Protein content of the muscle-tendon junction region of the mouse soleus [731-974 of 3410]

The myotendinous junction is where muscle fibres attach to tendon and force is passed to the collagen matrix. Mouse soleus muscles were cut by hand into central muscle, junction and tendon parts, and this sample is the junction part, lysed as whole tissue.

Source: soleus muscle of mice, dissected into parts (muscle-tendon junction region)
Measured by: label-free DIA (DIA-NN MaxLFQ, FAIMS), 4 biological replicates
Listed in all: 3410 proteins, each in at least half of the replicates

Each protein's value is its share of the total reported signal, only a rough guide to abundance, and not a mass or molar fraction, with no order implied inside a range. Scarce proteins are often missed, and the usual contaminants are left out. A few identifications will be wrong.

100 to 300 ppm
Ap1b1
Capn2
Cbr2
Cct3
Cct4
Cct7
Cdc42
Chmp2a
Ewsr1
Farsb
Gatad2b
Gpx1
Grpel1
Gspt1
Homer2
Mapk1
Mpst
Pccb
Ppp1cb
Prr33
Rpl13
Rps5
Slc25a20
Taco1
Tagln2
Timm44
Tubb5
Vps35

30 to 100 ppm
Abhd11
Acyp2
Adam17
Adh5
Afg3l2
Aimp1
Aimp2
Akap1
Akap12
Aldh7a1
Alpl
Alyref
Anp32b
Anxa11
Anxa7
Ap2b1
Apoa4
Apoo
Arl8a
Arpc5
Atad1
Atl2
Atox1
Atp5mf
Atp6v1e1
Bag2
Btf3l4
Bzw2
C3
Ca1
Camk2g
Cand2
Cap1
Cars1
Cav1
Ccdc90b
Cisd2
Cisd3
Ckap4
Ckb
Clic4
Clybl
Cma1
Cmbl
Cmpk1
Cndp2
Col22a1
Col5a1
Coq3
Coq5
Csde1
Csnk1a1
Dars1
Ddx1
Ddx39b
Ddx5
Dglucy
Dhodh
Dhrs7c
Dnah2
Dnpep
Dpm1
Dstn
Ehd1
Eif4e
Eif4g1
Eif4g2
Eml2
Ephx1
Ergic1
Fasn
Fech
Fkbp4
Flnb
Ftl1
G3bp2
Gars1
Gcdh
Gdi1
Get3
Gmppb
Gpx4
Hars1
Hdhd5
Hmga1
Hnrnpa1
Hnrnpa3
Hnrnpd
Hnrnpm
Hpx
Hspg2
Iars2
Idh1
Iscu
Itga7
Jph1
Kgd4
Khdrbs1
Kif13a
Lactb2
Lama4
Lamb1
Larp1
Lmod2
Lonp1
Macroh2a1
Map2k2
Mapre1
Mapre2
Mccc2
Mcts1
Me1
Mlip
Mmab
Mmut
Mpc1
Mpz
Mrpl11
Mrps31
Mug1
Mustn1
Myh10
Myh14
Myl10
Myo1c
Myoc
Naa50
Napg
Naxd
Naxe
Ndufa13
Ndufs3
Nedd4
Nsfl1c
Ociad1
Pa2g4
Pabpc1
Padi2
Pc
Pcolce
Pcyt2
Pdcd5
Pdia4
Pdp1
Perm1
Pex19
Pfdn5
Pgrmc2
Pin1
Pitrm1
Plin4
Ppp2r2a
Prg4
Prkcsh
Prpf19
Psma3
Psma6
Psmb7
Psmc2
Psmd1
Psmd12
Psmd13
Psmd3
Psmd9
Ptbp1
Ptms
Ptrhd1
Qki
Rab10
Rab12
Ranbp1
Rbsn
Rcn3
Rpl15
Rpl29
Rpl31
Rpl9
Rps21
Rrbp1
Rtn3
Samm50
Sar1a
Sarnp
Sars2
Sec62
Selenof
Septin2
Serpina1e
Serpinc1
Serpinf1
Set
Sgca
Sirt5
Sorbs2
Srsf4
Ssr1
St13
Strn3
Svil
Synm
Tacc2
Tecr
Thtpa
Tma7
Tmod3
Tor1aip1
Trap1
Trim54
Trip10
Tst
Uso1
Vps4a
Vwa8
Xdh
Yars1
Ywhaz